Canis lupus COL4A2, Collagen type IV alpha 2 chain

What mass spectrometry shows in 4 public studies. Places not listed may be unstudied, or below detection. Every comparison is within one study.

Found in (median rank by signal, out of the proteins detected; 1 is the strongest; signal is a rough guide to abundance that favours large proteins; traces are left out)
- endothelial colony-forming cells — rank 1100 of 7200 (1 study)

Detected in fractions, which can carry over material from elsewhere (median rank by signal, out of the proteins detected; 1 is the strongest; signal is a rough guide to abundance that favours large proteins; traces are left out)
- adipose-derived mesenchymal stem cells, culture medium — rank 120 of 770 (1 study)
- MDCK cells, extracellular vesicles — rank 140 of 780 (1 study)
- cerebrospinal fluid, SEC fraction 4 — rank 210 of 1100 (1 study)
- cerebrospinal fluid, extracellular vesicles — rank 250 of 1300 (1 study)

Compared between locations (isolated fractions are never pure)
- pooled cerebrospinal fluid from dogs | SEC fraction 3 (EV-enriched) vs intact CSF | 36-fold higher (n=3)
- pooled cerebrospinal fluid from dogs | SEC fraction 3 vs SEC fraction 5 | 3.5-fold higher (n=3)